# Sus scrofa MT1E – Metallothionein-1E [P79431]

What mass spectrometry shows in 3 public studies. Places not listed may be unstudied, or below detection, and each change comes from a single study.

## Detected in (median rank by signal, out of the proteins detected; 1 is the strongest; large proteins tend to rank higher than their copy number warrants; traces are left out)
liver  rank 190 of 1900 (1 study)
cerebral cortex  rank 2100 of 4600 (1 study)

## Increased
abdominal sepsis with early APRV vs sham laparotomy [blood plasma of female Yorkshire pigs depleted of abundant proteins, 36 h into the experiment]: 4.9x (n=4)